# Arabidopsis thaliana CAMTA3 (Calmodulin-binding transcription activator 3)

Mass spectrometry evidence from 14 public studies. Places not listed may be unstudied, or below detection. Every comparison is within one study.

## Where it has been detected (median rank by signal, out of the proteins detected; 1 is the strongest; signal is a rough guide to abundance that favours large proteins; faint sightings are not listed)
  cell suspension culture | #1700 of 4800 (1 study)
  seedling | #2900 of 6100 (2 studies, 1900 to 3900)
  cultured cells | #2800 of 4700 (2 studies, 1600 to 4100)
  whole plant | #4000 of 8400 (2 studies)
  root | #4400 of 7300 (2 studies, 4000 to 4800)

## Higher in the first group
  pNHP1 line vs wild type [leaves of 28-day-old Arabidopsis thaliana plants]: quantified only in pNHP1 (n=3)
  pNHP2 line vs wild type [leaves of 28-day-old Arabidopsis thaliana plants]: quantified only in pNHP2 (n=3)
  nitrogen starvation vs control with nitrogen [Arabidopsis thaliana Col-0 plants]: 1.8-fold (n=4)
  carbon starvation vs control with carbon, in atg5 knockout [Arabidopsis thaliana plants]: 2.5-fold (n=4)
  nitrogen starvation vs control with nitrogen, in atg5 knockout [Arabidopsis thaliana plants]: 3-fold (n=4)
  nitrogen starvation vs control with nitrogen, in atg7 knockout [Arabidopsis thaliana plants]: 2.3-fold (n=4)
  nitrogen starvation vs control with nitrogen, in atg8 nine-gene mutant [Arabidopsis thaliana plants]: 5.1-fold (n=4)

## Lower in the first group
  Cvi-0 vs Col-0, imbibed seeds, monosomal fraction [seeds of Arabidopsis thaliana accession Cvi-0 vs seeds of Arabidopsis thaliana accession Col-0]: 3.8-fold (n=3)

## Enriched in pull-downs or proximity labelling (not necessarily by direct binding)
  TRB1-GFP pull-down vs EDS1-GFP background control [anti-GFP pull-downs from nuclei-enriched extracts of leaves of transgenic Arabidopsis thaliana plants]: 3.4-fold (n=3)
  TRB3-GFP pull-down vs EDS1-GFP background control [anti-GFP pull-downs from nuclei-enriched extracts of leaves of transgenic Arabidopsis thaliana plants]: 4-fold (n=3)
  CHR4 pull-down vs YFP alone [GFP-trap pull-downs from nuclei of Arabidopsis thaliana shoot tissue]: 4.7-fold (n=3)

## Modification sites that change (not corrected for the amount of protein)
  S435 phosphorylation (Q8GSA7): phosphite vs phosphate-starved [Arabidopsis thaliana suspension cell cultures]: 5.2-fold higher (n=3)
  S439 phosphorylation (Q8GSA7): phosphate vs phosphate-starved [Arabidopsis thaliana suspension cell cultures]: 2.7-fold higher (n=4)